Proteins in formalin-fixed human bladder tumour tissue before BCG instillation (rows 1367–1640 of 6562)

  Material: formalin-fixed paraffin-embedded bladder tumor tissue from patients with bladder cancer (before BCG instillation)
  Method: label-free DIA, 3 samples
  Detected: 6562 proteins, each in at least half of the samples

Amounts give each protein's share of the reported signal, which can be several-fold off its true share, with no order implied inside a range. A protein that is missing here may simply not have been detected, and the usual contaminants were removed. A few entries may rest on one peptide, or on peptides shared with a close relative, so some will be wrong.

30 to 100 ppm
symbol	protein_id	protein_name
A1BG	P04217	Alpha-1B-glycoprotein
AARS1	P49588	Alanine--tRNA ligase, cytoplasmic
ABHD11	Q8NFV4	sn-1-specific diacylglycerol lipase ABHD11
ACACA	Q13085	Acetyl-CoA carboxylase 1
ACADS	P16219	Short-chain specific acyl-CoA dehydrogenase, mitochondrial
ACAT1	P24752	Acetyl-CoA acetyltransferase, mitochondrial
ACAT2	Q9BWD1	Acetyl-CoA acetyltransferase, cytosolic
ACBD3	Q9H3P7	Golgi resident protein GCP60
ACO1	P21399	Cytoplasmic aconitate hydratase
ACOT8	O14734	Acyl-coenzyme A thioesterase 8
ACP2	P11117	Lysosomal acid phosphatase
ACTBL2	Q562R1	Beta-actin-like protein 2
ACTC1	P68032	Actin, alpha cardiac muscle 1
ACTL6A	O96019	Actin-like protein 6A
ADD3	Q9UEY8	Gamma-adducin
ADIRF	Q15847	Adipogenesis regulatory factor
AGA	P20933	N(4)-(beta-N-acetylglucosaminyl)-L-asparaginase
ALDH1A1	P00352	Aldehyde dehydrogenase 1A1
ALDH1L1	O75891	Cytosolic 10-formyltetrahydrofolate dehydrogenase
ALDH4A1	P30038	Delta-1-pyrroline-5-carboxylate dehydrogenase, mitochondrial
ALDH5A1	P51649	Succinate-semialdehyde dehydrogenase, mitochondrial
AP3B1	O00203	AP-3 complex subunit beta-1
API5	Q9BZZ5	Apoptosis inhibitor 5
APOA4	P06727	Apolipoprotein A-IV
APOH	P02749	Beta-2-glycoprotein 1
ARHGAP17	Q68EM7	Rho GTPase-activating protein 17
ARHGEF1	Q92888	Rho guanine nucleotide exchange factor 1
ARRB1	P49407	Beta-arrestin-1
ATG3	Q9NT62	Ubiquitin-like-conjugating enzyme ATG3
ATP13A1	Q9HD20	Endoplasmic reticulum transmembrane helix translocase
ATXN10	Q9UBB4	Ataxin-10
BPNT1	O95861	3'(2'),5'-bisphosphate nucleotidase 1
CARHSP1	Q9Y2V2	Calcium-regulated heat-stable protein 1
CAST	P20810	Calpastatin
CD2AP	Q9Y5K6	CD2-associated protein
CD9	P21926	CD9 antigen
CDC5L	Q99459	Cell division cycle 5-like protein
CDK1	P06493	Cyclin-dependent kinase 1
CDK5RAP3	Q96JB5	CDK5 regulatory subunit-associated protein 3
CELF1	Q92879	CUGBP Elav-like family member 1
CHD4	Q14839	Chromodomain-helicase-DNA-binding protein 4
CHMP2A	O43633	Charged multivesicular body protein 2a
CNBP	P62633	CCHC-type zinc finger nucleic acid binding protein
COA3	Q9Y2R0	Cytochrome c oxidase assembly factor 3 homolog, mitochondrial
COPG1	Q9Y678	Coatomer subunit gamma-1
CPOX	P36551	Oxygen-dependent coproporphyrinogen-III oxidase, mitochondrial
CRKL	P46109	Crk-like protein
CSDE1	O75534	Cold shock domain-containing protein E1
CSNK2B	P67870	Casein kinase II subunit beta
CSTF2T	Q9H0L4	Cleavage stimulation factor subunit 2 tau variant
CTBP1	Q13363	C-terminal-binding protein 1
CTNNBL1	Q8WYA6	Beta-catenin-like protein 1
CTSH	P09668	Pro-cathepsin H
CTSS	P25774	Cathepsin S
CUL3	Q13618	Cullin-3
CXADR	P78310	Coxsackievirus and adenovirus receptor
DBI	P07108	Acyl-CoA-binding protein
DCAF1	Q9Y4B6	DDB1- and CUL4-associated factor 1
DCPS	Q96C86	m7GpppX diphosphatase
DCXR	Q7Z4W1	L-xylulose reductase
DDAH1	O94760	N(G),N(G)-dimethylarginine dimethylaminohydrolase 1
DDAH2	O95865	Putative hydrolase DDAH2
DDI2	Q5TDH0	Protein DDI1 homolog 2
DNAJB11	Q9UBS4	DnaJ homolog subfamily B member 11
DNAJC11	Q9NVH1	DnaJ homolog subfamily C member 11
DNPH1	O43598	5-hydroxymethyl-dUMP N-hydrolase
DOCK1	Q14185	Dedicator of cytokinesis protein 1
DTYMK	P23919	Thymidylate kinase
EDF1	O60869	Endothelial differentiation-related factor 1
EIF1	P41567	Eukaryotic translation initiation factor 1
EIF3H	O15372	Eukaryotic translation initiation factor 3 subunit H
EIF3I	Q13347	Eukaryotic translation initiation factor 3 subunit I
ELOB	Q15370	Elongin-B
EMD	P50402	Emerin
ENOPH1	Q9UHY7	Enolase-phosphatase E1
ENST00000593284_ORF_2_1	ENST00000593284_ORF_2_1	
EPB41L1	Q9H4G0	Band 4.1-like protein 1
EPB42	P16452	Protein 4.2
EPRS1	P07814	Bifunctional glutamate/proline--tRNA ligase
ESYT2	A0FGR8	Extended synaptotagmin-2
EXOSC4	Q9NPD3	Exosome complex component RRP41
F2	P00734	Prothrombin
F9	P00740	Coagulation factor IX
FABP4	P15090	Fatty acid-binding protein, adipocyte
FAM3C	Q92520	Protein FAM3C
FDXR	P22570	NADPH:adrenodoxin oxidoreductase, mitochondrial
FLNC	Q14315	Filamin-C
FLOT2	Q14254	Flotillin-2
GALK1	P51570	Galactokinase
GALNT1	Q10472	Polypeptide N-acetylgalactosaminyltransferase 1
GALNT2	Q10471	Polypeptide N-acetylgalactosaminyltransferase 2
GCLC	P48506	Glutamate--cysteine ligase catalytic subunit
GFM1	Q96RP9	Elongation factor G, mitochondrial
GGCT	O75223	Gamma-glutamylcyclotransferase
GLB1	P16278	Beta-galactosidase
GLRX	P35754	Glutaredoxin-1
GLRX3	O76003	Glutaredoxin-3
GNAI3	P08754	Guanine nucleotide-binding protein G(i) subunit alpha-3
GPS1	Q13098	COP9 signalosome complex subunit 1
GRB2	P62993	Growth factor receptor-bound protein 2
GYS1	P13807	Glycogen [starch] synthase, muscle
H2AC11/H2AC18/H2AC12/…	P0C0S8	Histone H2A type 1
H2AC21	Q8IUE6	Histone H2A type 2-B
HAS1	Q92839	Hyaluronan synthase 1
HIGD1A	Q9Y241	HIG1 domain family member 1A, mitochondrial
HMGCL	P35914	Hydroxymethylglutaryl-CoA lyase, mitochondrial
HMGN1	P05114	Non-histone chromosomal protein HMG-14
HMOX1	P09601	Heme oxygenase 1
HPCAL1	P37235	Hippocalcin-like protein 1
HS1BP3	Q53T59	HCLS1-binding protein 3
HSD17B11	Q8NBQ5	Estradiol 17-beta-dehydrogenase 11
HSDL2	Q6YN16	Hydroxysteroid dehydrogenase-like protein 2
HUWE1	Q7Z6Z7	E3 ubiquitin-protein ligase HUWE1
IDE	P14735	Insulin-degrading enzyme
IGBP1	P78318	Immunoglobulin-binding protein 1
IGHV3-7	P01780	Immunoglobulin heavy variable 3-7
IGHV4-61/IGHV4-39/IGHV4-59/…	A0A0C4DH41	Immunoglobulin heavy variable 4-61
IGLC2/IGLC3	P0DOY2	Immunoglobulin lambda constant 2
IGLV1-47	P01700	Immunoglobulin lambda variable 1-47
IMP3	Q9NV31	U3 small nucleolar ribonucleoprotein protein IMP3
IPO4	Q8TEX9	Importin-4
ITIH4	Q14624	Inter-alpha-trypsin inhibitor heavy chain H4
IVD	P26440	Isovaleryl-CoA dehydrogenase, mitochondrial
JPT2	Q9H910	Jupiter microtubule associated homolog 2
KPNA2	P52292	Importin subunit alpha-1
KPNA3	O00505	Importin subunit alpha-4
LAMTOR1	Q6IAA8	Ragulator complex protein LAMTOR1
LAMTOR4	Q0VGL1	Ragulator complex protein LAMTOR4
LARS1	Q9P2J5	Leucine--tRNA ligase, cytoplasmic
LCMT1	Q9UIC8	Leucine carboxyl methyltransferase 1
LEMD2	Q8NC56	LEM domain-containing protein 2
LGALS9	O00182	Galectin-9
LNPK	Q9C0E8	Endoplasmic reticulum junction formation protein lunapark
LRBA	P50851	Lipopolysaccharide-responsive and beige-like anchor protein
LRP1	Q07954	Prolow-density lipoprotein receptor-related protein 1
LSS	P48449	Lanosterol synthase
LUC7L2	Q9Y383	Putative RNA-binding protein Luc7-like 2
LUC7L3	O95232	Luc7-like protein 3
LYPLA2	O95372	Acyl-protein thioesterase 2
LZIC	Q8WZA0	Protein LZIC
MANF	P55145	Mesencephalic astrocyte-derived neurotrophic factor
MARCKS	P29966	Myristoylated alanine-rich C-kinase substrate
MAVS	Q7Z434	Mitochondrial antiviral-signaling protein
MCM6	Q14566	DNA replication licensing factor MCM6
MIEN1	Q9BRT3	Migration and invasion enhancer 1
MME	P08473	Neprilysin
MRC2	Q9UBG0	C-type mannose receptor 2
MRE11	P49959	Double-strand break repair protein MRE11
MRPL17	Q9NRX2	Large ribosomal subunit protein bL17m
MRPS7	Q9Y2R9	Small ribosomal subunit protein uS7m
MTA2	O94776	Metastasis-associated protein MTA2
MTHFD1L	Q6UB35	Monofunctional C1-tetrahydrofolate synthase, mitochondrial
NAAA	Q02083	N-acylethanolamine-hydrolyzing acid amidase
NCLN	Q969V3	BOS complex subunit NCLN
NDUFA12	Q9UI09	NADH dehydrogenase [ubiquinone] 1 alpha subcomplex subunit 12
NDUFA5	Q16718	NADH dehydrogenase [ubiquinone] 1 alpha subcomplex subunit 5
NID2	Q14112	Nidogen-2
NMES1	Q9C002	Normal mucosa of esophagus-specific gene 1 protein
NMT1	P30419	Glycylpeptide N-tetradecanoyltransferase 1
NT5C	Q8TCD5	5'(3')-deoxyribonucleotidase, cytosolic type
NT5C2	P49902	Cytosolic purine 5'-nucleotidase
NUMA1	Q14980	Nuclear mitotic apparatus protein 1
NUP43	Q8NFH3	Nucleoporin Nup43
OAT	P04181	Ornithine aminotransferase, mitochondrial
OCIAD1	Q9NX40	OCIA domain-containing protein 1
ORM2	P19652	Alpha-1-acid glycoprotein 2
OSBP	P22059	Oxysterol-binding protein 1
PALLD	Q8WX93	Palladin
PAXX	Q9BUH6	Protein PAXX
PEA15	Q15121	Astrocytic phosphoprotein PEA-15
PEF1	Q9UBV8	Peflin
PGAM5	Q96HS1	Serine/threonine-protein phosphatase PGAM5, mitochondrial
PIGK	Q92643	GPI-anchor transamidase
PITRM1	Q5JRX3	Presequence protease, mitochondrial
PLCD1	P51178	1-phosphatidylinositol 4,5-bisphosphate phosphodiesterase delta-1
POF1B	Q8WVV4	Protein POF1B
POLR1C	O15160	DNA-directed RNA polymerases I and III subunit RPAC1
POTEKP	Q9BYX7	Putative beta-actin-like protein 3
PPIL1	Q9Y3C6	Peptidyl-prolyl cis-trans isomerase-like 1
PPP2R2A	P63151	Serine/threonine-protein phosphatase 2A 55 kDa regulatory subunit B alpha isoform
PPP4C	P60510	Serine/threonine-protein phosphatase 4 catalytic subunit
PRKAA1	Q13131	5'-AMP-activated protein kinase catalytic subunit alpha-1
PRKAR2B	P31323	cAMP-dependent protein kinase type II-beta regulatory subunit
PRPF6	O94906	Pre-mRNA-processing factor 6
PSMD2	Q13200	26S proteasome non-ATPase regulatory subunit 2
PSMD8	P48556	26S proteasome non-ATPase regulatory subunit 8
PTBP3	O95758	Polypyrimidine tract-binding protein 3
PTGIS	Q16647	Prostacyclin synthase
PURA	Q00577	Transcriptional activator protein Pur-alpha
QKI	Q96PU8	KH domain-containing RNA-binding protein QKI
RAB22A	Q9UL26	Ras-related protein Rab-22A
RAB32	Q13637	Ras-related protein Rab-32
RAB5B	P61020	Ras-related protein Rab-5B
RAD23A	P54725	UV excision repair protein RAD23 homolog A
RCN1	Q15293	Reticulocalbin-1
RELA	Q04206	Transcription factor p65
RETREG3	Q86VR2	Reticulophagy regulator 3
RHOG	P84095	Rho-related GTP-binding protein RhoG
RNPS1	Q15287	RNA-binding protein with serine-rich domain 1
RPL37A	P61513	Large ribosomal subunit protein eL43
RPS4Y1	P22090	Small ribosomal subunit protein eS4, Y isoform 1
RRAS2	P62070	Ras-related protein R-Ras2
SAE1	Q9UBE0	SUMO-activating enzyme subunit 1
SART3	Q15020	Spliceosome associated factor 3, U4/U6 recycling protein
SBDS	Q9Y3A5	Ribosome maturation protein SBDS
SCRIB	Q14160	Protein scribble homolog
SDHA	P31040	Succinate dehydrogenase [ubiquinone] flavoprotein subunit, mitochondrial
SDR9C7	Q8NEX9	Short-chain dehydrogenase/reductase family 9C member 7
SEC13	P55735	Protein SEC13 homolog
SEC23B	Q15437	Protein transport protein Sec23B
SEC31A	O94979	Protein transport protein Sec31A
SELENOH	Q8IZQ5	Selenoprotein H
SEPTIN11	Q9NVA2	Septin-11
SGPL1	O95470	Sphingosine-1-phosphate lyase 1
SGSH	P51688	N-sulphoglucosamine sulphohydrolase
SH3GL2	Q99962	Endophilin-A1
SH3GLB2	Q9NR46	Endophilin-B2
SLC25A4	P12235	ADP/ATP translocase 1
SMARCC1	Q92922	SWI/SNF complex subunit SMARCC1
SMTN	P53814	Smoothelin
SMU1	Q2TAY7	WD40 repeat-containing protein SMU1
SNRNP40	Q96DI7	U5 small nuclear ribonucleoprotein 40 kDa protein
SNX1	Q13596	Sorting nexin-1
SNX5	Q9Y5X3	Sorting nexin-5
SON	P18583	Protein SON
SPCS3	P61009	Signal peptidase complex subunit 3
SPTA1	P02549	Spectrin alpha chain, erythrocytic 1
SPTB	P11277	Spectrin beta chain, erythrocytic
SPTLC1	O15269	Serine palmitoyltransferase 1
SRRM2	Q9UQ35	Serine/arginine repetitive matrix protein 2
SRRT	Q9BXP5	Serrate RNA effector molecule homolog
STK39	Q9UEW8	STE20/SPS1-related proline-alanine-rich protein kinase
STRAP	Q9Y3F4	Serine-threonine kinase receptor-associated protein
STX12	Q86Y82	Syntaxin-12
SUCLG1	P53597	Succinate--CoA ligase [ADP/GDP-forming] subunit alpha, mitochondrial
TAP1	Q03518	Antigen peptide transporter 1
TAP2	Q03519	Antigen peptide transporter 2
TAX1BP3	O14907	Tax1-binding protein 3
TFG	Q92734	Protein TFG
TGFB1I1	O43294	Transforming growth factor beta-1-induced transcript 1 protein
THUMPD1	Q9NXG2	THUMP domain-containing protein 1
TIMM23	O14925	Mitochondrial import inner membrane translocase subunit Tim23
TM9SF2	Q99805	Transmembrane 9 superfamily member 2
TMCO1	Q9UM00	Calcium load-activated calcium channel
TMED4	Q7Z7H5	Transmembrane emp24 domain-containing protein 4
TMEM256	Q8N2U0	Transmembrane protein 256
TMSB4X	P62328	Thymosin beta-4
TOLLIP	Q9H0E2	Toll-interacting protein
TOMM34	Q15785	Mitochondrial import receptor subunit TOM34
TOMM70	O94826	Mitochondrial import receptor subunit TOM70
TOP1	P11387	DNA topoisomerase 1
TPT1	P13693	Translationally-controlled tumor protein
TRAPPC4	Q9Y296	Trafficking protein particle complex subunit 4
TRMT11	Q7Z4G4	tRNA (guanine(10)-N(2))-methyltransferase TRMT11
TUBG1	P23258	Tubulin gamma-1 chain
TXNDC12	O95881	Thioredoxin domain-containing protein 12
U2AF1	Q01081	Splicing factor U2AF 35 kDa subunit
UBA2	Q9UBT2	SUMO-activating enzyme subunit 2
UBE2V2	Q15819	Ubiquitin-conjugating enzyme E2 variant 2
UGDH	O60701	UDP-glucose 6-dehydrogenase
UPK2	O00526	Uroplakin-2
UQCR10	Q9UDW1	Cytochrome b-c1 complex subunit 9
UQCRQ	O14949	Cytochrome b-c1 complex subunit 8
USP7	Q93009	Ubiquitin carboxyl-terminal hydrolase 7
VAMP2	P63027	Vesicle-associated membrane protein 2
VBP1	P61758	Prefoldin subunit 3
VCAN	P13611	Versican core protein
VPS29	Q9UBQ0	Vacuolar protein sorting-associated protein 29
VWA5A	O00534	von Willebrand factor A domain-containing protein 5A
WASF2	Q9Y6W5	Actin-binding protein WASF2
XPNPEP1	Q9NQW7	Xaa-Pro aminopeptidase 1
YARS1	P54577	Tyrosine--tRNA ligase, cytoplasmic
ZNF219	Q9P2Y4	Zinc finger protein 219
ZYX	Q15942	Zyxin